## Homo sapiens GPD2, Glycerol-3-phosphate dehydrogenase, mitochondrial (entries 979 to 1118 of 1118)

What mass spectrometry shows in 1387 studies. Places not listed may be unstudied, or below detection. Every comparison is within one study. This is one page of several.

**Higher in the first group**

- pancreatic cells differentiated in vitro from human embryonic stem cell line HUES8; day 59 duct-like organoids vs day 13 pancreatic progenitors: 1.4× (n=3)
- human PaTu-8902 pancreatic cancer cells; 5 uM brequinar (7 days) vs DMSO: 1.4× (n=3)
- human PaTu-8988T pancreatic cancer cells; 5 uM brequinar (24 h) vs DMSO: 1.3× (n=3)
- single human PC3 prostate cancer cells; cisplatin-induced drug-resistant cells vs parental: 1.6× (n=72)
- human ReNcell neural stem cells differentiated into neurons; day 18 vs day 0 of neuronal induction, 2D culture: 1.6× (n=2)
- human ReNcell neural stem cells differentiated into neurons; day 8 vs day 0 of neuronal induction, 3D culture: 1.5× (n=2)
- human ReNcell neural stem cells differentiated into neurons; day 18 vs day 0 of neuronal induction, 3D culture: 1.9× (n=2)
- human SH-SY5Y neuroblastoma cells; retinoic acid in 10% FBS for 6 days vs undifferentiated: 2× (n=3)
- human SU-DHL-6 diffuse large B cell lymphoma cells; EZH2 inhibitor vs DMSO: 1.6× (n=4)
- human SU-DHL-6 diffuse large B cell lymphoma cells; DOT1L inhibitor plus EZH2 inhibitor vs DMSO: 1.7× (n=4)
- patient-derived SU-DIPGXIII diffuse midline glioma cells; FB23-2 (8 µM, 24 h) vs DMSO: 1.8× (n=3)
- human SW1222 colorectal cancer cells; hypoxia vs normoxia, both at pH 6.4: 1.5× (n=3)
- human SW620 colorectal cancer cells; oxaliplatin vs untreated, both with scramble siRNA: 1.9× (n=3)
- human SW620 colorectal cancer cells; oxaliplatin vs untreated, both with OGT knockdown: 1.7× (n=3)
- in vitro stimulated primary human T cells; chronic vs acute stimulation at day 8: 3.2× (n=3)
- human THP-1 monocytic cells; LPS (100 ng/ml, 24 h) vs untreated: 1.7× (n=3)
- human THP-1 cells; Semliki Forest virus infection vs mock: 1.8× (n=4)
- human THP-1 monocytic cells; 40 nM bis-HTE-dd-cGAMP for 18 h vs untreated: 1.6× (n=4)
- PMA-differentiated human THP-1 macrophages; MVA infection (12 h) vs mock-infected (12 h): 1.4× (n=2)
- PMA-differentiated human THP-1 macrophages; MVA infection with cytosine arabinoside (12 h) vs mock-infected (12 h): 1.3× (n=2)
- PMA-differentiated human THP-1 macrophages; LPS + IFNγ (48 h) vs PBS control: 2× (n=4)
- PMA-differentiated human THP-1 macrophages vs human THP-1 cells; PMA-differentiated M0 macrophages vs undifferentiated THP-1 monocytes: 2× (n=3)
- human naive pluripotent stem cells differentiated in 2D culture toward trophectoderm; 2% DMSO vs N2B27 medium without DMSO: 1.7×
- human U1 promonocytic cells latently infected with HIV-1; DON vs untreated: 1.4× (n=3)
- human U1 promonocytic cells latently infected with HIV-1; DON plus prostratin vs untreated: 1.3× (n=3)
- chromatin fraction of human U2OS cells; H2O2 (5 min) vs untreated: 1.9× (n=4)
- chromatin fraction of human U2OS cells; H2O2 (20 min) vs untreated: 2.5× (n=4)
- human U937 promonocytic cells; DON vs untreated: 1.4× (n=3)
- human U937 promonocytic cells; DON plus prostratin vs untreated: 1.4× (n=3)
- tissue-engineered human veins; reconditioning with whole blood vs decellularized: 1.3× (n=15)
- human WI-38 fibroblasts made senescent by etoposide treatment; RAD23B siRNA vs non-targeting control siRNA, in etoposide-induced senescent cells: 1.4× (n=4)
- human WI-38 fibroblasts replicatively senescent at population doubling level 68; RAD23B siRNA vs non-targeting control siRNA, in replicatively senescent cells: 1.3× (n=4)

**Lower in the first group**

- human 22Rv1 prostate cancer cells vs human RWPE-1 benign prostate epithelial cells; 22Rv1 prostate cancer cells vs benign RWPE-1 cells, both in MEM: 3.5× (n=3)
- human A375 melanoma cells; riboflavin-deficient vs 1 µM riboflavin medium, 144 h: 1.9× (n=5)
- human BT-549 breast cancer cells vs human MCF-10A breast epithelial cells; BT-549 triple-negative breast cancer cells vs non-tumorigenic MCF-10A cells: 3.8× (n=9)
- human cerebral organoids derived from stem cells; day 70 vs day 0 of differentiation: 1.4× (n=4)
- human cerebral organoids derived from stem cells; day 120 vs day 0 of differentiation: 1.3× (n=4)
- human HEK293T cells; ATP5PD knockout vs wild type: 1.7× (n=3)
- human hTERT RPE-1 retinal pigment epithelial cells; ionizing radiation-induced senescence vs proliferating cells: 1.5× (n=4)
- intestinal biopsies (ileum or colon) from newly diagnosed, treatment-naive patients and healthy controls; Crohn's disease vs healthy control: 2.1× (n=67)
- human iPSC-derived cardiomyocytes; day 60 vs day 5 of maturation, wild type: 2× (n=3)
- human iPSC-derived cardiomyocytes; day 60 vs day 5 of maturation, cTnC D65A mutant: 1.9× (n=3)
- human iPSC-derived endothelial cells vs human induced pluripotent stem cells; iPSC-derived endothelial cells (day 21) vs undifferentiated iPSCs: 1.9× (n=3)
- human induced pluripotent stem cells differentiated into keratinocytes in culture; passage 0 vs day 17 of differentiation: 2.8× (n=5)
- lysosomes isolated by Lyso-IP from human K562 CRISPRi cells (total lysosomal extract); MYLIP knockdown vs non-targeting control: 1.4× (n=3)
- fresh-frozen tumour tissue from patients with liver or bile duct cancers; hepatocellular carcinoma vs intrahepatic cholangiocarcinoma on normal liver: 1.7× (n=6)
- human LNCaP prostate cancer cells vs human RWPE-1 benign prostate epithelial cells; LNCaP prostate cancer cells vs benign RWPE-1 cells, both in MEM: 1.9× (n=3)
- human LNCaP cells grown in charcoal-stripped serum medium; 10 nM R1881 vs ethanol vehicle: 1.7× (n=3)
- surgically resected lung tissue from lung adenocarcinoma patients; lung adenocarcinoma vs matched adjacent normal lung: 2.7× (n=22)
- laser-microdissected cells from FFPE lymph node tissue of a patient with composite lymphoma; classical Hodgkin lymphoma cells vs germinal centre B cells: 2.2× (n=4, technical repeats)
- human MCF7 breast cancer cells; long-term estrogen-deprived (LTED) cells in their own estrogen-free medium vs parental cells in normal medium: 1.5× (n=3)
- human MDA-MB-231 breast cancer cells vs human MCF-10A breast epithelial cells; MDA-MB-231 triple-negative breast cancer cells vs non-tumorigenic MCF-10A cells: 1.9× (n=9)
- primary human monocyte-derived macrophages differentiated in vitro from blood CD14+ monocytes; M2a (M-CSF, then IL-4 and IL-13) vs M1 (GM-CSF, then LPS and IFN-γ): 3× (n=4)
- primary human monocyte-derived macrophages differentiated in vitro from blood CD14+ monocytes; M2c (M-CSF, then IL-10) vs M1 (GM-CSF, then LPS and IFN-γ): 3.3× (n=4)
- primary human myotubes differentiated in culture from skeletal muscle myoblasts in serum-free medium; day 10 vs day 1 of differentiation, without IGF1: 1.7× (n=4)
- primary human myotubes differentiated in culture from skeletal muscle myoblasts in serum-free medium; day 10 vs day 1 of differentiation, with IGF1: 1.9× (n=4)
- human SH-SY5Y neuroblastoma cells; differentiated vs undifferentiated, wild type: 2.2× (n=3)
- sonicate fluid from arthroplasty components removed at revision surgery from people; periprosthetic joint infection vs non-infectious arthroplasty failure: 1.6× (n=24)
- human SUM159 breast cancer cells; MZ1-resistant vs parental: 2.8× (n=4)
- human thymus tissue; type B3 thymoma vs type A thymoma: 4.9× (n=5)
- human WERI-RB1 retinoblastoma cells; etoposide-resistant WERI-ETOR vs parental WERI-RB1: 1.7× (n=5)

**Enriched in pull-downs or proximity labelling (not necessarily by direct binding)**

- anti-FLAG pull-downs from human 293FT cells; FLAG-SPSB1 pull-down vs empty vector pull-down: 2.1× (n=4)
- anti-HA pull-downs from human A549 cells constitutively expressing HA-tagged proteins; HA-ATL3 pull-down vs HA tag alone, mock-infected: quantified only in ATL3 mock (n=4)
- anti-HA pull-downs from human A549 cells constitutively expressing HA-tagged proteins; HA-ATL3 pull-down vs HA tag alone, dengue virus 2 infected: quantified only in ATL3 DV (n=4)
- anti-FLAG pull-downs from human AC16 cardiomyocytes; FLAG-PLIN5 pull-down vs FLAG-β-Gal pull-down: quantified only in PLIN5 wt IP (n=3)
- anti-FLAG pull-downs from human AC16 cardiomyocytes; FLAG-PLIN5(Δ461-463) pull-down vs FLAG-β-Gal pull-down: quantified only in PLIN5 Δ461-463 IP (n=3)
- surface-biotinylated proteins from immortalized human astrocyte cell line; biotin-labelled surface pull-down vs no-biotin control: quantified only in Astro biotin (n=3)
- anti-FLAG pull-downs from human cultured cells; COX4-Flag pull-down vs COA7 knockout control: 3× (n=3)
- anti-FLAG pull-downs from human cultured cells; TMEM126A-Flag pull-down vs wild-type control, digitonin: quantified only in TMEM126A-Flag Dig (n=3)
- streptavidin pull-downs of biotinylated proteins from human cells expressing APEX constructs; APEX-KCNK3 pull-down vs YFP or empty-vector control: quantified only in APEX-KCNK3 (n=3)
- anti-V5 nanobody pull-downs from Toxoplasma gondii ME49-infected human foreskin fibroblasts; V5-MOSPD2 pull-down vs untagged control pull-down: quantified only in V5-MOSPD2 bait (n=2)
- lysosome immunoprecipitates (LysoIP, HA-tagged) from patient-derived glioblastoma stem-like cells vs FLAG-tag control immunoprecipitates from patient-derived glioblastoma stem-like cells; HA lysosome IP vs FLAG control IP, both DMSO-treated: 3.6× (n=4)
- streptavidin pull-downs of biotinylated proteins from human HCT116 cells expressing endogenous miniTurbo fusions; TOM20-miniTurbo BioID vs CPT1A-miniTurbo BioID control: 17× (n=2)
- Sec61b pull-downs from human HEK293 cells; wild-type Sec61b pull-down vs control pull-down: 7.4× (n=2)
- Sec61b pull-downs from human HEK293 cells; wild-type Sec61b pull-down with ER stress-inducing drug vs control pull-down: 7.1× (n=2)
- anti-FLAG pull-downs from human HEK293 cells; FLAG-SFXN4 pull-down vs control pull-down: 53× (n=3)
- anti-FLAG pull-downs from human HEK293 cells; COX4-FLAG pull-down vs untagged control: quantified only in COX4-FLAG WT (n=3)
- Strep-Tactin pull-downs from human HEK293 Jump-In cells expressing Strep-HA tagged bait; SLC6A8 wild-type pull-down vs GFP alone: quantified only in SLC6A8 WT (n=2)
- anti-FLAG pull-downs of mitochondria from human HEK293 Flp-In T-REx cells; FLAG-TOM20 pull-down vs control pull-down: 6× (n=4)
- anti-GFP pull-downs from human HEK293 cells; GFP-NRBP1 pull-down vs wild-type cells (no GFP), untreated: 2.7× (n=5, technical repeats)
- anti-HA immunoprecipitates from human HEK293 Flp-In T-REx cells lysed under native conditions; HA-ALR pull-down vs mock pull-down: quantified only in ALR-HA (n=4)
- Af1521 macrodomain pull-downs from human HEK293T cells expressing YFP-PARP14 vs empty control-bead pull-downs from human HEK293T cells expressing YFP-PARP14; Af1521 beads vs empty beads, with wild-type PARP14 expressed: quantified only in WT Af1521 (n=5, technical repeats)
- anti-FLAG pull-downs from mitochondria of human HEK293T cells; TOMM22-FLAG pull-down vs empty vector pull-down: 2.6× (n=4)
- anti-FLAG pull-downs from mitochondria of human HEK293T cells; TOMM22-FLAG pull-down vs empty vector pull-down, both after tBu-PhoX crosslinking: 4.3× (n=5)
- streptavidin pull-downs from methanol-fixed human HEK293T cells expressing profilin 1 variants, labelled in trans with antibody-APEX2; SunTag-tagged PFN1 C71G vs untagged PFN1 C71G: 2.7× (n=3)
- streptavidin pull-downs from methanol-fixed human HEK293T cells expressing profilin 1 variants, labelled in trans with antibody-APEX2; SunTag-tagged PFN1 M114T vs untagged PFN1 M114T: 4× (n=3)
- anti-His pull-downs from human HEK293T Flp-In T-REx cells after DSP cross-linking and digitonin lysis; AFG3L2-His pull-down vs cells without His-tagged bait: 12× (n=4)
- anti-His pull-downs from human HEK293T Flp-In T-REx cells after DSP cross-linking and digitonin lysis; AFG3L2 E408Q-His pull-down vs cells without His-tagged bait: 13× (n=4)
- anti-His magnetic bead pull-downs from lysates of human Huh7 cells; His-VHHp62 pull-down vs beads without VHHp62: 2.8× (n=3)
- streptavidin-enriched proteins from human SJSA-1 cells photo-crosslinked with clickable probes; probe 2 vs Navtemadlin alone without probe: quantified only in Probe 2 (n=4)
- biotin-azide Neutravidin pull-downs of photo-crosslinked probe-labelled proteins from human SJSA-1 cells; OB-b3 probe (1 µM) vs null probe (20 µM): 2.2× (n=4)
- biotin-azide Neutravidin pull-downs of photo-crosslinked probe-labelled proteins from human SJSA-1 cells; OP-1 probe (10 µM) vs null probe (20 µM): 2.2× (n=4)
- biotin-azide Neutravidin pull-downs of photo-crosslinked probe-labelled proteins from human SJSA-1 cells; PP-2 probe (5 µM) vs null probe (20 µM): 5× (n=4)
- streptavidin-type (NeutrAvidin) enrichment of probe-labelled proteins from human SJSA-1 cells; OB-b3 probe vs parent compound OB-b alone: quantified only in probe (n=4)
- APEX2 proximity-labelling streptavidin pull-downs from human U2OS Flp-In T-REx cells expressing mitochondria-anchored FRB-FIS1; APEX2-ULK1-K46I vs APEX2 alone, both tethered to mitochondria: 3.1× (n=3)
- surface-biotinylated proteins from human U-87 MG glioblastoma cells; biotin-labelled surface pull-down vs no-biotin control: quantified only in U87 biotin (n=3)

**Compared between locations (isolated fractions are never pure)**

- Homo sapiens; embryonal carcinoma cells vs foreskin fibroblasts: 2.3× lower (n=3)
- Homo sapiens A549 cells; late vs early endosomes, infected without amphotericin B: 1.5× higher (n=3)
- extracellular vesicles isolated by density gradient from postmortem brain tissue of individuals with Alzheimer's disease; density fraction 4 (endo-lysosomal-enriched EVs) vs fraction 1 (plasma membrane-enriched EVs): 2.1× higher (n=8)
- extracellular vesicles isolated by density gradient from postmortem brain tissue of individuals with Alzheimer's disease; density fraction 7 (mitochondria-enriched EVs) vs fraction 4 (endo-lysosomal-enriched EVs): 9.5× higher (n=8)
- extracellular vesicles isolated by density gradient from postmortem brain tissue of individuals with Alzheimer's disease; density fraction 8 vs fraction 1: 32× higher (n=5)
- Homo sapiens CD4+ T cells; membrane/organelle fraction vs cytosol, resting cells: 4.1× higher (n=3)
- Homo sapiens cultured cells; nucleus vs cytoplasm in mock-infected cells: 5× lower (n=4)
- Homo sapiens; embryonic stem cells vs foreskin fibroblasts: 2× lower (n=3)
- laser-microdissected epithelial cells from human fallopian tube lesions and high-grade serous carcinoma; FOXJ1-positive vs FOXJ1-negative epithelium: 1.6× lower (n=25)
- Homo sapiens; fibroblasts vs embryonic stem cells: 1.9× higher (n=3)
- laser-capture microdissected formalin-fixed lung tissue from humans; fibroblastic foci vs IPF alveoli: 7.4× lower (n=12)
- Homo sapiens foreskin fibroblasts; nuclear vs cytoplasmic fraction, mock-infected: 2.3× lower (n=3)
- Homo sapiens; tumor cell regions vs cancer-associated fibroblast regions: 3.4× higher (n=3)
- Homo sapiens; HCT116 vs HCT15 cells, both with BSA vehicle: 2.1× higher (n=6)
- Homo sapiens HEK293F cells; nuclear fraction vs cytoplasmic fraction: 6.4× higher (n=4)
- human HEK293T cells expressing cleavable epitope-tagged REEP5; microsomes vs cell lysate: 2.1× lower (n=3)
- human HEK293T cells expressing cleavable epitope-tagged SEC61b; microsomes vs cell lysate: 1.7× lower (n=3)
- Homo sapiens; hepatic stellate cells vs hepatocytes: 9.9× higher (n=3)
- Homo sapiens; HLE cells vs PH5CH hepatocytes: 1.9× lower (n=3)
- Homo sapiens; HT-29 cells vs iPSCs: 1.3× higher (n=3)
- Homo sapiens; Huh-7 Lunet hepatoma cells vs HEK293 cells: 2.7× higher (n=4)
- Homo sapiens; HUVECs vs iPSCs: 1.8× lower (n=3)
- Homo sapiens; KURAMOCHI vs OVSAHO cells: 2.3× higher (n=6)
- Homo sapiens; KURAMOCHI vs NIHOVCAR3 cells: 1.8× higher (n=6)
- Homo sapiens; KURAMOCHI vs CAOV3 cells: 1.9× higher (n=6)
- Homo sapiens; liver sinusoidal endothelial cells vs hepatocytes: 7.4× higher (n=3)
- Homo sapiens; MCF-7 vs HEK293 cells: 3.2× higher (n=3)
- extracellular vesicles from human MDA-MB-231 breast cancer cells; MoVes vs small EVs: 250× higher (n=3)
- Homo sapiens; monocytes vs CD8+ T cells: 2.6× higher (n=4)
- Homo sapiens; hSYN1::dTomato+ neurons vs SOX2::EGFP+ progenitors at day 40: 1.5× lower (n=3)
- Homo sapiens; islets vs exocrine tissue, non-pregnant: 2.8× higher (n=6)
- Homo sapiens; stroma vs tumor epithelium: 15× lower (n=15)
- Homo sapiens; RKO cells vs iPSCs: 1.3× higher (n=3)
- Homo sapiens skeletal muscle; type II vs type I fibers, before training: 2.3× higher (n=12)
- Homo sapiens skeletal muscle; type II vs type I fibers, before training: 2.1× higher (n=12)
- Homo sapiens skeletal muscle fibers; fast-twitch vs slow-twitch fibers, before training: 3.2× higher (n=5)
- Homo sapiens; fibroblast-like synoviocytes vs mesenchymal stromal cells: 1.7× higher (n=5)
- Homo sapiens trophectoderm stem cells; extruded nanovesicles vs whole cell lysate: 1.7× higher (n=5)
- Homo sapiens trophectoderm stem cells; extracellular vesicles vs whole cell lysate: 4.5× lower (n=6)
- Homo sapiens; type 2 vs type 1 fibres, before training: 1.9× higher (n=5)
- Homo sapiens; visceral vs subcutaneous adipose tissue: 2.6× higher (n=32)
- laser-microdissected formalin-fixed post-mortem human brain tissue; white matter vs cortex in control brain: 1.6× lower (n=3)

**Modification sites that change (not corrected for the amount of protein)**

- K5 GlyGly(K) remnant of ubiquitin and ISG15 conjugation (P43304): lipid droplets isolated from oleic acid-treated, Mycobacterium tuberculosis-infected human THP-1 macrophages; ISG15 knockdown vs control: 8.1× lower (n=3)
- Y601 phosphotyrosine (P43304): orthotopic xenograft tumours of human HPAF-II pancreatic cancer cells in NSG mice; ETC-159 (56 h) vs vehicle: quantified only in vehicle (n=5)